# DG 18:2_22:5

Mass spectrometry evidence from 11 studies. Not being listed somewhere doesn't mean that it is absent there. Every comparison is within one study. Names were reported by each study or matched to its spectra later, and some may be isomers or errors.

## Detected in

- liver (Mus musculus); 3 studies
- subcutaneous adipose tissue (Homo sapiens); 1 study
- visceral adipose tissue (Homo sapiens); 1 study
- blood plasma (Homo sapiens); 1 study
- heart (Mus musculus); 1 study
- adrenal gland (Mus musculus); 1 study
- brown adipose tissue (Mus musculus); 1 study
- ear skin (Mus musculus); 1 study
- kidney (Mus musculus); 1 study
- skeletal muscle (Mus musculus); 1 study
- small intestine (Mus musculus); 1 study
- testis (Mus musculus); 1 study
- white adipose tissue (Mus musculus); 1 study
- liver tumor (Mus musculus); 1 study
- retina (Mus musculus); 1 study
- blood plasma (Mus musculus); 1 study
- lung (Mus musculus); 1 study
- white adipose tissue (Myotis lucifugus); 1 study

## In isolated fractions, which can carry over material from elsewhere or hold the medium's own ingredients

- heart, mitochondria (Mus musculus); 1 study

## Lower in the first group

- chronic 10% CCl4 vs olive oil control, in liver of adult male mice: 1.7× (n=6)